**Nuclear versus cytoplasmic fraction proteins in mock-infected cultured human cells (1 to 331 of 2654)**

Uninfected cultured human cells, used as controls in a Sindbis virus study, were separated into nuclear and cytoplasmic fractions by subcellular fractionation. This comparison sets the nuclear fraction against the cytoplasmic fraction. It gives a baseline for each protein's location before infection. The study compared this baseline with infected cells to find nuclear RNA-binding proteins that move to the cytoplasm.

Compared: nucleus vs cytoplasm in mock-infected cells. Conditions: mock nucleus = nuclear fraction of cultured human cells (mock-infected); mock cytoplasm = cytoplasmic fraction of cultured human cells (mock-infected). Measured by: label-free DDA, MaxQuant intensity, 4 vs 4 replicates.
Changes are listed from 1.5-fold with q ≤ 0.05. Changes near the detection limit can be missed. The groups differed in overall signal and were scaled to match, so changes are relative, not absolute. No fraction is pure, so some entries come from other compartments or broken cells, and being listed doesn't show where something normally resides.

Of 3195 proteins tested, 1303 were higher and 1351 lower in “mock nucleus” than in “mock cytoplasm”.

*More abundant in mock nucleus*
UTP14A – U3 small nucleolar RNA-associated protein 14 homolog A: 4000x
RSL1D1 – Ribosomal L1 domain-containing protein 1: 1300x
NVL – Nuclear valosin-containing protein-like: 1100x
PBRM1 – Protein polybromo-1: 720x
H4C1 – Histone H4: 670x
WDR36 – WD repeat-containing protein 36: 660x
WDR43 – WD repeat-containing protein 43: 600x
H2BC13/H2BC14/H2BC15/… – Histone H2B type 1-L: 590x
CEBPZ – CCAAT/enhancer-binding protein zeta: 550x
NOP56 – Nucleolar protein 56: 550x
H2AC14/H2AC12/H2AJ/… – Histone H2A type 1-J: 540x
H2BC21/H2BC3/H2BC17/… – Histone H2B type 2-E: 520x
POLR1A – DNA-directed RNA polymerase I subunit RPA1: 520x
ANXA6 – Annexin A6: 460x
H2AZ2/H2AZ1 – Histone H2A.V: 460x
BRD3 – Bromodomain-containing protein 3: 460x
NAT10 – RNA cytidine acetyltransferase: 460x
SLTM – SAFB-like transcription modulator: 430x
NOL6 – Nucleolar protein 6: 400x
INA – Alpha-internexin: 390x
DDX18 – ATP-dependent RNA helicase DDX18: 370x
DNTTIP2 – Deoxynucleotidyltransferase terminal-interacting protein 2: 360x
H3C15/H3-3A/H3C1/… – Histone H3.2: 350x
LMNB2 – Lamin-B2: 350x
KIDINS220 – Kinase D-interacting substrate of 220 kDa: 330x
MPHOSPH10 – U3 small nucleolar ribonucleoprotein protein MPP10: 330x
URB1 – Nucleolar pre-ribosomal-associated protein 1: 330x
DDX27 – Probable ATP-dependent RNA helicase DDX27: 320x
RRP7A – Ribosomal RNA-processing protein 7 homolog A: 320x
LMNA – Prelamin-A/C: 310x
HP1BP3 – Heterochromatin protein 1-binding protein 3: 310x
CENPV – Centromere protein V: 300x
DDX51 – ATP-dependent RNA helicase DDX51: 300x
ADAR – Double-stranded RNA-specific adenosine deaminase: 290x
H1-2 – Histone H1.2: 290x
H1-4 – Histone H1.4: 290x
SPTBN2 – Spectrin beta chain, non-erythrocytic 2: 280x
BAZ1B – Tyrosine-protein kinase BAZ1B: 270x
MYEF2 – Myelin expression factor 2: 270x
ZMYM2 – Zinc finger MYM-type protein 2: 260x
NIP7 – 60S ribosome subunit biogenesis protein NIP7 homolog: 250x
ZNF512 – Zinc finger protein 512: 250x
WDR3 – WD repeat-containing protein 3: 230x
UTP15 – U3 small nucleolar RNA-associated protein 15 homolog: 230x
ZNF638 – Zinc finger protein 638: 230x
GAR1 – H/ACA ribonucleoprotein complex subunit 1: 220x
TRRAP – Transformation/transcription domain-associated protein: 220x
RALY – RNA-binding protein Raly: 220x
RBMX – RNA-binding motif protein, X chromosome: 220x
YLPM1 – YLP motif-containing protein 1: 220x
ZNF326 – DBIRD complex subunit ZNF326: 210x
TPX2 – Targeting protein for Xklp2: 210x
RRP8 – Ribosomal RNA-processing protein 8: 210x
PUM3 – Pumilio homolog 3: 210x
LMNB1 – Lamin-B1: 210x
EBNA1BP2 – Probable rRNA-processing protein EBP2: 210x
RRS1 – Ribosome biogenesis regulatory protein homolog: 210x
MKI67 – Proliferation marker protein Ki-67: 200x
ARID2 – AT-rich interactive domain-containing protein 2: 200x
REXO4 – RNA exonuclease 4: 200x
NKRF – NF-kappa-B-repressing factor: 190x
MATR3 – Matrin-3: 190x
NOP2 – 28S rRNA (cytosine(4447)-C(5))-methyltransferase: 190x
RPF2 – Ribosome production factor 2 homolog: 190x
PPP1R10 – Serine/threonine-protein phosphatase 1 regulatory subunit 10: 190x
TOP2B – DNA topoisomerase 2-beta: 180x
PWP2 – Periodic tryptophan protein 2 homolog: 180x
BAZ1A – Bromodomain adjacent to zinc finger domain protein 1A: 180x
BMS1 – Ribosome biogenesis protein BMS1 homolog: 170x
SON – Protein SON: 170x
TRA2A – Transformer-2 protein homolog alpha: 170x
MDC1 – Mediator of DNA damage checkpoint protein 1: 170x
KRI1 – Protein KRI1 homolog: 170x
BRD2 – Bromodomain-containing protein 2: 170x
WIZ – Protein Wiz: 160x
THOC1 – THO complex subunit 1: 160x
AATF – Protein AATF: 160x
SRSF9 – Serine/arginine-rich splicing factor 9: 160x
DIDO1 – Death-inducer obliterator 1: 160x
BRD4 – Bromodomain-containing protein 4: 150x
EED – Polycomb protein EED: 150x
KMT2A – Histone-lysine N-methyltransferase 2A: 150x
RIOX1 – Ribosomal oxygenase 1: 150x

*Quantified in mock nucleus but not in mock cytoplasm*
MACROH2A1 – Core histone macro-H2A.1: 4/4 replicates
MACROH2A2 – Core histone macro-H2A.2: 4/4 replicates
NCOA5 – Nuclear receptor coactivator 5: 4/4 replicates
NOL10 – Nucleolar protein 10: 4/4 replicates
IMP3 – U3 small nucleolar ribonucleoprotein protein IMP3: 4/4 replicates
MECP2 – Methyl-CpG-binding protein 2: 4/4 replicates
MPHOSPH8 – M-phase phosphoprotein 8: 4/4 replicates
ZNF384 – Zinc finger protein 384: 4/4 replicates
RSL24D1 – Probable ribosome biogenesis protein RLP24: 4/4 replicates
INCENP – Inner centromere protein: 4/4 replicates
CDCA8 – Borealin: 4/4 replicates
DHX33 – ATP-dependent RNA helicase DHX33: 4/4 replicates
NSD3 – Histone-lysine N-methyltransferase NSD3: 4/4 replicates
PHC2 – Polyhomeotic-like protein 2: 4/4 replicates
SCAF1 – Splicing factor, arginine/serine-rich 19: 4/4 replicates
SNRNP27 – U4/U6.U5 small nuclear ribonucleoprotein 27 kDa protein: 4/4 replicates
SMC6 – Structural maintenance of chromosomes protein 6: 4/4 replicates
SVIL – Supervillin: 4/4 replicates
IMP4 – U3 small nucleolar ribonucleoprotein protein IMP4: 4/4 replicates
POLR1E – DNA-directed RNA polymerase I subunit RPA49: 4/4 replicates
C5orf24 – UPF0461 protein C5orf24: 4/4 replicates
TASOR – Protein TASOR: 4/4 replicates
ABT1 – Activator of basal transcription 1: 4/4 replicates
NKAP – NF-kappa-B-activating protein: 4/4 replicates
RRP36 – Ribosomal RNA processing protein 36 homolog: 4/4 replicates
ZNF512B – Zinc finger protein 512B: 4/4 replicates
NUP42 – Nucleoporin NUP42: 4/4 replicates
CTDSPL2 – CTD small phosphatase-like protein 2: 4/4 replicates
RFX1 – MHC class II regulatory factor RFX1: 4/4 replicates
SENP3 – Sentrin-specific protease 3: 4/4 replicates
SMC5 – Structural maintenance of chromosomes protein 5: 4/4 replicates
SURF6 – Surfeit locus protein 6: 4/4 replicates
MAX – Protein max: 4/4 replicates
RBM4B – RNA-binding protein 4B: 4/4 replicates
MCM3AP – Germinal-center associated nuclear protein: 4/4 replicates
RBM5 – RNA-binding protein 5: 4/4 replicates
KIF20B – Kinesin-like protein KIF20B: 4/4 replicates
EP400 – E1A-binding protein p400: 4/4 replicates
C19orf47 – Uncharacterized protein C19orf47: 4/4 replicates
BRD7 – Bromodomain-containing protein 7: 4/4 replicates
LENG8 – Leukocyte receptor cluster member 8: 4/4 replicates
RBM15B – Putative RNA-binding protein 15B: 4/4 replicates
CPSF4 – Cleavage and polyadenylation specificity factor subunit 4: 4/4 replicates
RBM45 – RNA-binding protein 45: 4/4 replicates
MEN1 – Menin: 4/4 replicates
CDCA2 – Cell division cycle-associated protein 2: 4/4 replicates
VPS72 – Vacuolar protein sorting-associated protein 72 homolog: 4/4 replicates
RSF1 – Remodeling and spacing factor 1: 4/4 replicates
WDR76 – WD repeat-containing protein 76: 4/4 replicates
SAMD1 – Sterile alpha motif domain-containing protein 1: 4/4 replicates
EZH2 – Histone-lysine N-methyltransferase EZH2: 4/4 replicates
SLU7 – Pre-mRNA-splicing factor SLU7: 4/4 replicates
KMT2B – Histone-lysine N-methyltransferase 2B: 4/4 replicates
CENPB – Major centromere autoantigen B: 4/4 replicates
H1-0 – Histone H1.0: 4/4 replicates
HIRA – Protein HIRA: 4/4 replicates
RAI1 – Retinoic acid-induced protein 1: 4/4 replicates
PHF2 – Lysine-specific demethylase PHF2: 4/4 replicates
NKX2-4 – Homeobox protein Nkx-2.4: 4/4 replicates
CBX2 – Chromobox protein homolog 2: 4/4 replicates
CBLL1 – E3 ubiquitin-protein ligase Hakai: 4/4 replicates
L3MBTL3 – Lethal(3)malignant brain tumor-like protein 3: 4/4 replicates
PCGF1 – Polycomb group RING finger protein 1: 4/4 replicates
ZNF148 – Zinc finger protein 148: 4/4 replicates
FBXO28 – F-box only protein 28: 4/4 replicates
LCOR – Ligand-dependent corepressor: 4/4 replicates
HOXA13 – Homeobox protein Hox-A13: 4/4 replicates
DDX55 – ATP-dependent RNA helicase DDX55: 4/4 replicates
EXOSC1 – Exosome complex component CSL4: 4/4 replicates
TENT4B – Terminal nucleotidyltransferase 4B: 4/4 replicates
KDM2B – Lysine-specific demethylase 2B: 4/4 replicates
POP7 – Ribonuclease P protein subunit p20: 4/4 replicates
NSMCE4A – Non-structural maintenance of chromosomes element 4 homolog A: 4/4 replicates
SNIP1 – Smad nuclear-interacting protein 1: 4/4 replicates
PHRF1 – PHD and RING finger domain-containing protein 1: 4/4 replicates
BEND3 – BEN domain-containing protein 3: 4/4 replicates
TFAP4 – Transcription factor AP-4: 4/4 replicates
RREB1 – Ras-responsive element-binding protein 1: 4/4 replicates
RPF1 – Ribosome production factor 1: 4/4 replicates
HOXC13 – Homeobox protein Hox-C13: 4/4 replicates
NKTR – NK-tumor recognition protein: 4/4 replicates
SUV39H2 – Histone-lysine N-methyltransferase SUV39H2: 4/4 replicates
NRM – Nurim: 4/4 replicates

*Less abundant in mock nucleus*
TXNRD1 – Thioredoxin reductase 1, cytoplasmic: 280x
HSDL2 – Hydroxysteroid dehydrogenase-like protein 2: 150x
IRGQ – Immunity-related GTPase family Q protein: 100x
NSDHL – Sterol-4-alpha-carboxylate 3-dehydrogenase, decarboxylating: 94x
SMS – Spermine synthase: 93x
UBE2O – (E3-independent) E2 ubiquitin-conjugating enzyme: 80x
EIF2B5 – Translation initiation factor eIF2B subunit epsilon: 74x
SCYL1 – N-terminal kinase-like protein: 62x
ACACA – Acetyl-CoA carboxylase 1: 59x
SOD2 – Superoxide dismutase [Mn], mitochondrial: 48x
MAP2K2 – Dual specificity mitogen-activated protein kinase kinase 2: 48x
CAT – Catalase: 47x
MCMBP – Mini-chromosome maintenance complex-binding protein: 40x
ALDH2 – Aldehyde dehydrogenase, mitochondrial: 39x
AGL – Glycogen debranching enzyme: 39x
PPME1 – Protein phosphatase methylesterase 1: 36x
ELP1 – Elongator complex protein 1: 36x
SNX2 – Sorting nexin-2: 35x
PSMD4/PIPSL – 26S proteasome non-ATPase regulatory subunit 4: 34x
GAPVD1 – GTPase-activating protein and VPS9 domain-containing protein 1: 34x
SCO1 – Protein SCO1 homolog, mitochondrial: 32x
TPD52 – Tumor protein D52: 32x
PLIN3 – Perilipin-3: 31x
ILK – Scaffold protein ILK: 30x
ESD – S-formylglutathione hydrolase: 29x
MAGED2 – Melanoma-associated antigen D2: 29x
PITHD1 – PITH domain-containing protein 1: 28x
ADSS2 – Adenylosuccinate synthetase isozyme 2: 28x
DNAAF5 – Dynein axonemal assembly factor 5: 28x
AASDHPPT – L-aminoadipate-semialdehyde dehydrogenase-phosphopantetheinyl transferase: 28x
EHD1 – EH domain-containing protein 1: 27x
SNAP29 – Synaptosomal-associated protein 29: 27x
CARM1 – Histone-arginine methyltransferase CARM1: 27x
RANBP3 – Ran-binding protein 3: 27x
TUBB6 – Tubulin beta-6 chain: 26x
PRPSAP1 – Phosphoribosyl pyrophosphate synthase-associated protein 1: 26x
MON2 – Protein MON2 homolog: 25x
SERPINB6 – Serpin B6: 25x
SEC31A – Protein transport protein Sec31A: 25x
NDRG3 – Protein NDRG3: 25x
STX7 – Syntaxin-7: 25x
UBE2V1 – Ubiquitin-conjugating enzyme E2 variant 1: 24x
WNK1 – Serine/threonine-protein kinase WNK1: 24x
ECPAS – Proteasome adapter and scaffold protein ECM29: 24x
XPNPEP1 – Xaa-Pro aminopeptidase 1: 23x
PEPD – Xaa-Pro dipeptidase: 23x
ELAC2 – Zinc phosphodiesterase ELAC protein 2: 23x
TRUB1 – Pseudouridylate synthase TRUB1: 23x
USP5 – Ubiquitin carboxyl-terminal hydrolase 5: 23x
TUBB2A – Tubulin beta-2A chain: 23x
DPP3 – Dipeptidyl peptidase 3: 23x
TM9SF3 – Transmembrane 9 superfamily member 3: 23x
NAPA – Alpha-soluble NSF attachment protein: 23x
HINT1 – Adenosine 5'-monophosphoramidase HINT1: 22x
OSGEP – tRNA N6-adenosine threonylcarbamoyltransferase: 22x
CCDC6 – Coiled-coil domain-containing protein 6: 22x
NHLRC2 – NHL repeat-containing protein 2: 22x
PSME1 – Proteasome activator complex subunit 1: 22x
RCN1 – Reticulocalbin-1: 22x
B3GAT3 – Galactosylgalactosylxylosylprotein 3-beta-glucuronosyltransferase 3: 22x
HMOX2 – Heme oxygenase 2: 21x
G6PD – Glucose-6-phosphate 1-dehydrogenase: 21x
IDH3B – Isocitrate dehydrogenase [NAD] subunit beta, mitochondrial: 21x
CLUH – Clustered mitochondria protein homolog: 21x
HEXA – Beta-hexosaminidase subunit alpha: 21x
ACAT2 – Acetyl-CoA acetyltransferase, cytosolic: 21x
MYG1 – MYG1 exonuclease: 21x
LARS2 – Leucine--tRNA ligase, mitochondrial: 21x
OTUB1 – Ubiquitin thioesterase OTUB1: 20x
IDH1 – Isocitrate dehydrogenase [NADP] cytoplasmic: 20x
PUS7 – Pseudouridylate synthase 7 homolog: 20x
PDXDC1 – Pyridoxal-dependent decarboxylase domain-containing protein 1: 20x
PITRM1 – Presequence protease, mitochondrial: 20x
SPART – Spartin: 20x
HSP90AB2P – Putative heat shock protein HSP 90-beta 2: 20x
UROD – Uroporphyrinogen decarboxylase: 20x
CIAPIN1 – Anamorsin: 20x
VPS25 – Vacuolar protein-sorting-associated protein 25: 20x
CPOX – Oxygen-dependent coproporphyrinogen-III oxidase, mitochondrial: 20x
USO1 – General vesicular transport factor p115: 20x
LAP3 – Cytosol aminopeptidase: 20x
RAB3GAP2 – Rab3 GTPase-activating protein non-catalytic subunit: 19x

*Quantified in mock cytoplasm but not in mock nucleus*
TMSB10 – Thymosin beta-10: 4/4 replicates
TUBB8 – Tubulin beta-8 chain: 4/4 replicates
PHPT1 – 14 kDa phosphohistidine phosphatase: 4/4 replicates
MIA3 – Transport and Golgi organization protein 1 homolog: 4/4 replicates
DNPH1 – 5-hydroxymethyl-dUMP N-hydrolase: 4/4 replicates
ARL8A – ADP-ribosylation factor-like protein 8A: 4/4 replicates
ITPA – Inosine triphosphate pyrophosphatase: 4/4 replicates
GALK1 – Galactokinase: 4/4 replicates
PSMF1 – Proteasome inhibitor PI31 subunit: 4/4 replicates
PAPSS1 – Bifunctional 3'-phosphoadenosine 5'-phosphosulfate synthase 1: 4/4 replicates
ACO1 – Cytoplasmic aconitate hydratase: 4/4 replicates
VPS4A – Vacuolar protein sorting-associated protein 4A: 4/4 replicates
HLA-C – HLA class I histocompatibility antigen, C alpha chain: 4/4 replicates
TACO1 – Translational activator of cytochrome c oxidase 1: 4/4 replicates
CKS2 – Cyclin-dependent kinases regulatory subunit 2: 4/4 replicates
NIT2 – Omega-amidase NIT2: 4/4 replicates
COQ8A – Atypical kinase COQ8A, mitochondrial: 4/4 replicates
PNPO – Pyridoxine-5'-phosphate oxidase: 4/4 replicates
PSMD10 – 26S proteasome non-ATPase regulatory subunit 10: 4/4 replicates
TRAPPC3 – Trafficking protein particle complex subunit 3: 4/4 replicates
NIF3L1 – NIF3-like protein 1: 4/4 replicates
SH3GLB1 – Endophilin-B1: 4/4 replicates
OSBP – Oxysterol-binding protein 1: 4/4 replicates
ARHGAP17 – Rho GTPase-activating protein 17: 4/4 replicates
NIPSNAP2 – Protein NipSnap homolog 2: 4/4 replicates
UBQLN2 – Ubiquilin-2: 4/4 replicates
ZW10 – Centromere/kinetochore protein zw10 homolog: 4/4 replicates
APPL1 – DCC-interacting protein 13-alpha: 4/4 replicates
FAM136A – Protein FAM136A: 4/4 replicates
PMM2 – Phosphomannomutase 2: 4/4 replicates
ZPR1 – Zinc finger protein ZPR1: 4/4 replicates
LYPLA1 – Acyl-protein thioesterase 1: 4/4 replicates
HIBADH – 3-hydroxyisobutyrate dehydrogenase, mitochondrial: 4/4 replicates
FHL1 – Four and a half LIM domains protein 1: 4/4 replicates
NUDCD3 – NudC domain-containing protein 3: 4/4 replicates
CRK – Adapter molecule crk: 4/4 replicates
LSM12 – Protein LSM12: 4/4 replicates
GBF1 – Golgi-specific brefeldin A-resistance guanine nucleotide exchange factor 1: 4/4 replicates
PRPS2 – Ribose-phosphate pyrophosphokinase 2: 4/4 replicates
SCARB1 – Scavenger receptor class B member 1: 4/4 replicates
ABI1 – Abl interactor 1: 4/4 replicates
IMPA1 – Inositol monophosphatase 1: 4/4 replicates
CLPTM1L – Lipid scramblase CLPTM1L: 4/4 replicates
DEGS1 – Sphingolipid delta(4)-desaturase DES1: 4/4 replicates
CASP8 – Caspase-8: 4/4 replicates
COQ9 – Ubiquinone biosynthesis protein COQ9, mitochondrial: 4/4 replicates
GPHN – Gephyrin: 4/4 replicates
TBC1D4 – TBC1 domain family member 4: 4/4 replicates
NUCB2 – Nucleobindin-2: 4/4 replicates
BROX – BRO1 domain-containing protein BROX: 4/4 replicates
VWA8 – von Willebrand factor A domain-containing protein 8: 4/4 replicates
HINT2 – Adenosine 5'-monophosphoramidase HINT2: 4/4 replicates
METTL1 – tRNA (guanine-N(7)-)-methyltransferase: 4/4 replicates
GGCT – Gamma-glutamylcyclotransferase: 4/4 replicates
NUCB1 – Nucleobindin-1: 4/4 replicates
CHMP2B – Charged multivesicular body protein 2b: 4/4 replicates
TBCD – Tubulin-specific chaperone D: 4/4 replicates
SPCS3 – Signal peptidase complex subunit 3: 4/4 replicates
MFN2 – Mitofusin-2: 4/4 replicates
ATP5MJ – ATP synthase F(0) complex subunit j, mitochondrial: 4/4 replicates
PCBD1 – Pterin-4-alpha-carbinolamine dehydratase: 4/4 replicates
TXNDC9 – Thioredoxin domain-containing protein 9: 4/4 replicates
CTSC – Dipeptidyl peptidase 1: 4/4 replicates
ALDH4A1 – Delta-1-pyrroline-5-carboxylate dehydrogenase, mitochondrial: 4/4 replicates
TAB1 – TGF-beta-activated kinase 1 and MAP3K7-binding protein 1: 4/4 replicates
PSME2 – Proteasome activator complex subunit 2: 4/4 replicates
TMED4 – Transmembrane emp24 domain-containing protein 4: 4/4 replicates
SMAP1 – Stromal membrane-associated protein 1: 4/4 replicates
ARFGAP2 – ADP-ribosylation factor GTPase-activating protein 2: 4/4 replicates
ACOT13 – Acyl-coenzyme A thioesterase 13: 4/4 replicates
UBA5 – Ubiquitin-like modifier-activating enzyme 5: 4/4 replicates
BUB1B – Mitotic checkpoint serine/threonine-protein kinase BUB1 beta: 4/4 replicates
GMPPB – Mannose-1-phosphate guanylyltransferase catalytic subunit beta: 4/4 replicates
ARIH2 – E3 ubiquitin-protein ligase ARIH2: 4/4 replicates
SERPINB1 – Leukocyte elastase inhibitor: 4/4 replicates
SCRN1 – Secernin-1: 4/4 replicates
PDLIM3 – PDZ and LIM domain protein 3: 4/4 replicates
MXRA7 – Matrix-remodeling-associated protein 7: 4/4 replicates
DHPS – Deoxyhypusine synthase: 4/4 replicates
TMX2 – Thioredoxin-related transmembrane protein 2: 4/4 replicates
ACOX1 – Peroxisomal acyl-coenzyme A oxidase 1: 4/4 replicates
SIRT2 – NAD-dependent protein deacetylase sirtuin-2: 4/4 replicates
TMEM9 – Proton-transporting V-type ATPase complex assembly regulator TMEM9: 4/4 replicates

The proteins most enriched in the nuclear fraction are ribosome-biogenesis and nucleolar factors (UTP14A, RSL1D1, WDR43, NOP56, POLR1A, NAT10) and core histones. Cytoplasmic enzymes such as thioredoxin reductase and acetyl-CoA carboxylase, and the peroxisomal enzyme catalase, are enriched in the cytoplasmic fraction. So are mitochondrial proteins (SOD2, ALDH2, SCO1), because organelles stay with the cytoplasmic fraction in this kind of preparation. The very large fold differences arise from proteins that sit near the detection limit in one fraction, so they mark location rather than precise ratios.